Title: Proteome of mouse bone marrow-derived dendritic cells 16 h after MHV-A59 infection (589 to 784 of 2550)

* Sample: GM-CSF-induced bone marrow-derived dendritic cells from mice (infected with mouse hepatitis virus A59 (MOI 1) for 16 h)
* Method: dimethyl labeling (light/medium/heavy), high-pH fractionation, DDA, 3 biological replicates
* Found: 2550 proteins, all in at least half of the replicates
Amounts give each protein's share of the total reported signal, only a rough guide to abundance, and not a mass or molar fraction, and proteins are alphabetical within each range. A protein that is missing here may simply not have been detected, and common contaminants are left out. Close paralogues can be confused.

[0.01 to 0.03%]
gene,protein
Aars1,"Alanine--tRNA ligase, cytoplasmic"
Abhd12,Lysophosphatidylserine lipase ABHD12
Acad10,Acyl-CoA dehydrogenase family member 10
Acadsb,"Short/branched chain specific acyl-CoA dehydrogenase, mitochondrial"
Agps,"Alkyldihydroxyacetonephosphate synthase, peroxisomal"
Ahcy,Adenosylhomocysteinase
Ak3,"GTP:AMP phosphotransferase AK3, mitochondrial"
Aldh3a2,Aldehyde dehydrogenase family 3 member A2
Aldh3b1,Aldehyde dehydrogenase family 3 member B1
Anp32a/Anp32c,Acidic leucine-rich nuclear phosphoprotein 32 family member A
Ap1g1,AP-1 complex subunit gamma-1
Arcn1,Coatomer subunit delta
Arhgap45,Rho GTPase-activating protein 45
Arhgdib,Rho GDP-dissociation inhibitor 2
Arl6ip1,ADP-ribosylation factor-like protein 6-interacting protein 1
Atox1,Copper transport protein ATOX1
Atp1a3/Atp1a2,Sodium/potassium-transporting ATPase subunit alpha-3
Atp2b1,Plasma membrane calcium-transporting ATPase 1
Atp5mj,"ATP synthase F(0) complex subunit j, mitochondrial"
Atp5mk,"ATP synthase F(0) complex subunit k, mitochondrial"
Atp6v1g1,V-type proton ATPase subunit G 1
Bin2,Bridging integrator 2
Borcs6,BLOC-1-related complex subunit 6
Bzw1,eIF5-mimic protein 2
Camk2d,Calcium/calmodulin-dependent protein kinase type II subunit delta
Cand1,Cullin-associated NEDD8-dissociated protein 1
Capn2,Calpain-2 catalytic subunit
Capza1,F-actin-capping protein subunit alpha-1
Cd36,Platelet glycoprotein 4
Cd68,Macrosialin
Chchd3,MICOS complex subunit Mic19
Ckb,Creatine kinase B-type
Clic4,Chloride intracellular channel protein 4
Cnpy2,Protein canopy homolog 2
Coro7,Coronin-7
Cox7a2,"Cytochrome c oxidase subunit 7A2, mitochondrial"
Cpne3,Copine-3
Crat,Carnitine O-acetyltransferase
Cyb5b,Cytochrome b5 type B
Cyba,Cytochrome b-245 light chain
Cyfip1,Cytoplasmic FMR1-interacting protein 1
Dbnl,Drebrin-like protein
Dnajb11,DnaJ homolog subfamily B member 11
Dnajc8,DnaJ homolog subfamily C member 8
Dstn,Destrin
Ecpas,Proteasome adapter and scaffold protein ECM29
Eef1b,Elongation factor 1-beta
Eftud2,116 kDa U5 small nuclear ribonucleoprotein component
Eif2s1,Eukaryotic translation initiation factor 2 subunit 1
Eif2s3x,"Eukaryotic translation initiation factor 2 subunit 3, X-linked"
Eif3b,Eukaryotic translation initiation factor 3 subunit B
Eif3c,Eukaryotic translation initiation factor 3 subunit C
Eif3d,Eukaryotic translation initiation factor 3 subunit D
Eif3e,Eukaryotic translation initiation factor 3 subunit E
Eif3h,Eukaryotic translation initiation factor 3 subunit H
Eif3i,Eukaryotic translation initiation factor 3 subunit I
Eif3l,Eukaryotic translation initiation factor 3 subunit L
Eprs1,Bifunctional glutamate/proline--tRNA ligase
Erh,Enhancer of rudimentary homolog
Evl,Ena/VASP-like protein
Fau,Ubiquitin-like FUBI-ribosomal protein eS30 fusion protein
Fbl,rRNA 2'-O-methyltransferase fibrillarin
Fcer1g,High affinity immunoglobulin epsilon receptor subunit gamma
Fkbp1a,Peptidyl-prolyl cis-trans isomerase FKBP1A
Fth1,Ferritin heavy chain
Gars1,Glycine--tRNA ligase
Gba1,Lysosomal acid glucosylceramidase
Gbp3,Guanylate-binding protein 3
Glb1,Beta-galactosidase
Glipr2,Golgi-associated plant pathogenesis-related protein 1
Gm2a,Ganglioside GM2 activator
Gmfg,Glia maturation factor gamma
Gna13,Guanine nucleotide-binding protein subunit alpha-13
Grpel1,"GrpE protein homolog 1, mitochondrial"
Gstp1/Gstp2,Glutathione S-transferase P 1
H1-1,Histone H1.1
Hadh,"Hydroxyacyl-coenzyme A dehydrogenase, mitochondrial"
Hmgn2,Non-histone chromosomal protein HMG-17
Hnrnpa1,Heterogeneous nuclear ribonucleoprotein A1
Hnrnph1,Heterogeneous nuclear ribonucleoprotein H
Hnrnpm,Heterogeneous nuclear ribonucleoprotein M
Hnrnpul2,Heterogeneous nuclear ribonucleoprotein U-like protein 2
Hp1bp3,Heterochromatin protein 1-binding protein 3
Hpcal1/Hpca,Hippocalcin-like protein 1
Icam1,Intercellular adhesion molecule 1
Ifi204,Interferon-activable protein 204
Iqgap2,Ras GTPase-activating-like protein IQGAP2
Kif5b,Kinesin-1 heavy chain
Lasp1,LIM and SH3 domain protein 1
Lgals9,Galectin-9
Lyn,Tyrosine-protein kinase Lyn
Lyz1,Lysozyme C-1
M6pr,Cation-dependent mannose-6-phosphate receptor
Manba,Beta-mannosidase
Manf,Mesencephalic astrocyte-derived neurotrophic factor
Mapk3,Mitogen-activated protein kinase 3
Mars1,"Methionine--tRNA ligase, cytoplasmic"
Matr3,Matrin-3
Mlec,Malectin
Mmp12,Macrophage metalloelastase
Mogs,Mannosyl-oligosaccharide glucosidase
Mpeg1,Macrophage-expressed gene 1 protein
Mrpl12,Large ribosomal subunit protein bL12m
Mtarc2,Mitochondrial amidoxime reducing component 2
Mybbp1a,Myb-binding protein 1A
Mydgf,Myeloid-derived growth factor
Myo1e,Unconventional myosin-Ie
N4bp1,NEDD4-binding protein 1
Naca,"Nascent polypeptide-associated complex subunit alpha, muscle-specific form"
Nans,N-acetylneuraminate-9-phosphate synthase
Ndufa4,Cytochrome c oxidase subunit NDUFA4
Nherf1,Na(+)/H(+) exchange regulatory cofactor NHE-RF1
Nme1,Nucleoside diphosphate kinase A
Nomo1,BOS complex subunit NOMO1
Npepps,Puromycin-sensitive aminopeptidase
Nsf,Vesicle-fusing ATPase
Nucb2,Nucleobindin-2
Ostf1,Osteoclast-stimulating factor 1
P2rx4,P2X purinoceptor 4
Park7,Parkinson disease protein 7 homolog
Pcca,"Propionyl-CoA carboxylase alpha chain, mitochondrial"
Pcna,Proliferating cell nuclear antigen
Pdcd6,Programmed cell death protein 6
Pebp1,Phosphatidylethanolamine-binding protein 1
Pitrm1,"Presequence protease, mitochondrial"
Plbd2,Putative phospholipase B-like 2
Pnkp,Bifunctional polynucleotide phosphatase/kinase
Ppp1ca,Serine/threonine-protein phosphatase PP1-alpha catalytic subunit
Ppp2ca,Serine/threonine-protein phosphatase 2A catalytic subunit alpha isoform
Prcp,Lysosomal Pro-X carboxypeptidase
Prkar1a,cAMP-dependent protein kinase type I-alpha regulatory subunit
Psmb1,Proteasome subunit beta type-1
Psmb2,Proteasome subunit beta type-2
Psmb3,Proteasome subunit beta type-3
Psmb4,Proteasome subunit beta type-4
Psmc3,26S proteasome regulatory subunit 6A
Psmd1,26S proteasome non-ATPase regulatory subunit 1
Psmd11,26S proteasome non-ATPase regulatory subunit 11
Psmd13,26S proteasome non-ATPase regulatory subunit 13
Psmd2,26S proteasome non-ATPase regulatory subunit 2
Psmd3,26S proteasome non-ATPase regulatory subunit 3
Ptges3,Prostaglandin E synthase 3
Qdpr,Dihydropteridine reductase
Rab18,Ras-related protein Rab-18
Rac2,Ras-related C3 botulinum toxin substrate 2
Raly,RNA-binding protein Raly
Rbbp7,Histone-binding protein RBBP7
Rnpep,Aminopeptidase B
Rpl36a,Large ribosomal subunit protein eL42
Rpl37,Large ribosomal subunit protein eL37
Rplp1,Large ribosomal subunit protein P1
Rps26,Small ribosomal subunit protein eS26
Rps27l,Small ribosomal subunit protein eS27-like
Rsu1,Ras suppressor protein 1
Rtcb,RNA-splicing ligase RtcB homolog
Rtn4,Reticulon-4
Sacm1l,Phosphatidylinositol-3-phosphatase SAC1
Sars1,"Serine--tRNA ligase, cytoplasmic"
Septin11,Septin-11
Sf3b3,Splicing factor 3B subunit 3
Sfxn1,Sideroflexin-1
Snx1,Sorting nexin-1
Spcs3,Signal peptidase complex subunit 3
Sqor,"Sulfide:quinone oxidoreductase, mitochondrial"
Srsf3,Serine/arginine-rich splicing factor 3
Srsf6,Serine/arginine-rich splicing factor 6
Ssb,Lupus La protein homolog
Sting1,Stimulator of interferon genes protein
Stmn1,Stathmin
Sts,Steryl-sulfatase
Stx7,Syntaxin-7
Stxbp2,Syntaxin-binding protein 2
Sumo2/Sumo3,Small ubiquitin-related modifier 2
Sun2,SUN domain-containing protein 2
Syk,Tyrosine-protein kinase SYK
Tap1,Antigen peptide transporter 1
Tap2,Antigen peptide transporter 2
Tbxas1,Thromboxane-A synthase
Tmem43,Transmembrane protein 43
Tmod3,Tropomodulin-3
Tmx3,Protein disulfide-isomerase TMX3
Tpr,Nucleoprotein TPR
Tra2b,Transformer-2 protein homolog beta
Trap1,"Heat shock protein 75 kDa, mitochondrial"
Trpv2,Transient receptor potential cation channel subfamily V member 2
Txnrd1,"Thioredoxin reductase 1, cytoplasmic"
Ube2n,Ubiquitin-conjugating enzyme E2 N
Ugp2,UTP--glucose-1-phosphate uridylyltransferase
Uqcrb,Cytochrome b-c1 complex subunit 7
Uso1,General vesicular transport factor p115
Usp5,Ubiquitin carboxyl-terminal hydrolase 5
Vav1,Proto-oncogene vav
Vcl,Vinculin
Vps26a,Vacuolar protein sorting-associated protein 26A
Vps29,Vacuolar protein sorting-associated protein 29
Zmpste24,CAAX prenyl protease 1 homolog